**Ixodes ricinus V5HNG2, Putative nebulin repeat protein**

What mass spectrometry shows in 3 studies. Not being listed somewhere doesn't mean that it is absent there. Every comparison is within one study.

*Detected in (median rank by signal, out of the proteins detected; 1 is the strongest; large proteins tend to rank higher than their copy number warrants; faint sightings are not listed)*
  midgut  rank 310 of 800 (3 studies, 280 to 430)

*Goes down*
  1 day of feeding vs unfed [midgut of adult female Ixodes ricinus ticks]: 2.2x (n=3)
  3 days of feeding vs unfed [midgut of adult female Ixodes ricinus ticks]: 2.7x (n=3)
  4 days after detachment vs unfed [midgut of adult female Ixodes ricinus ticks]: 4.4x (n=3)
  6 days after detachment vs unfed [midgut of adult female Ixodes ricinus ticks]: 2.5x (n=3)
  11 days after detachment vs unfed [midgut of adult female Ixodes ricinus ticks]: 4.7x (n=3)